Title: Proteasome subunit alpha type (Tc00.1047053503613.20), Trypanosoma cruzi

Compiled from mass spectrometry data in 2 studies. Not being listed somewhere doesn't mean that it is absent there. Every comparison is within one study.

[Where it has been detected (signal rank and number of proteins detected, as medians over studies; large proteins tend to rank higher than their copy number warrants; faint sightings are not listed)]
• epimastigotes; no. 320 of 7500 (1 study)
• amastigotes; no. 330 of 4700 (1 study)
• trypomastigotes; no. 300 of 3400 (1 study)
• cultured cells; no. 290 of 1900 (1 study)
• cultured cells; no. 550 of 1900 (1 study)